== LOC106587184 (Lysine--tRNA ligase) in Salmo salar ==

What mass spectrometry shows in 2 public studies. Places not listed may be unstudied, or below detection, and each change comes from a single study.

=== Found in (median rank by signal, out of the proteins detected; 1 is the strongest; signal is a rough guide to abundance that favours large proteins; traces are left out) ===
• skin mucus  no. 27 of 860 (1 study)
• pituitary gland  no. 450 of 9400 (1 study)
• telencephalon  no. 850 of 9700 (1 study)
• medulla oblongata  no. 860 of 9100 (1 study)
• optic tectum  no. 1100 of 9400 (1 study)
• cerebellum  no. 1100 of 9300 (1 study)